== Drosophila melanogaster E3 ubiquitin-protein ligase Iruka (Iru) ==

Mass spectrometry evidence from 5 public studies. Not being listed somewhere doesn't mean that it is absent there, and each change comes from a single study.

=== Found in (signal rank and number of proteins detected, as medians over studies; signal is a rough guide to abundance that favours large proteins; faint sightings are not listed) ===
- testis [#1100 of 5700 (1 study)]
- S2R+ cells [#2800 of 4200 (1 study)]
- head [#3900 of 5800 (2 studies, 3500 to 4300)]

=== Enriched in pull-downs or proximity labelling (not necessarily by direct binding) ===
- FLAG-dIntS13 wild-type pull-down vs naive cells pull-down — anti-FLAG pull-downs from nuclear extracts of Drosophila S2 cells — quantified only in dIntS13 wild type (n=3)